**SM 44:2**

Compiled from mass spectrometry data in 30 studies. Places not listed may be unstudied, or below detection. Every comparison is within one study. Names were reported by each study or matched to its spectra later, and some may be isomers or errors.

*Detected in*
blood plasma (Homo sapiens): 8 studies
blood serum (Homo sapiens): 4 studies
sciatic nerve (Mus musculus): 3 studies
Huh-7 Lok cells (Homo sapiens): 2 studies
blood plasma (Mus musculus): 2 studies
retina (Mus musculus): 2 studies
Huh7 cells (Homo sapiens): 1 study
subcutaneous adipose tissue (Homo sapiens): 1 study
GSC 8-11 cells (Homo sapiens): 1 study
pancreatic cyst fluid (Homo sapiens): 1 study
skeletal muscle (Homo sapiens): 1 study
muscle (Homo sapiens): 1 study
prostate (Homo sapiens): 1 study
umbilical cord blood plasma (Homo sapiens): 1 study
cord blood plasma (Homo sapiens): 1 study
kidney (Mus musculus): 1 study
liver (Mus musculus): 1 study
dorsal root ganglion (Mus musculus): 1 study
macrophages (Mus musculus): 1 study
skeletal muscle (Mus musculus): 1 study
lung airways (Mus musculus): 1 study
blood plasma (Rattus norvegicus): 1 study
supraspinatus muscle (Rattus norvegicus): 1 study
distal colon (Rattus norvegicus): 1 study
colon (Rattus norvegicus): 1 study
intestinal neoplasm (Rattus norvegicus): 1 study

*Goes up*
1 month vs baseline on the Ornish diet [plasma of obese postmenopausal breast cancer survivors on the Ornish diet weight-loss program]: 1.5x (n=10)
6 months vs baseline on the Ornish diet [plasma of obese postmenopausal breast cancer survivors on the Ornish diet weight-loss program]: 1.6x (n=10)
high-fat diet vs control diet, at 24 weeks [blood plasma of male C57BL/6 mice]: 1.6x (n=8)

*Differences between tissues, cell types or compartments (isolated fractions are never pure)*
cord blood vs first trimester maternal plasma [Homo sapiens]: 2.8x higher (n=44)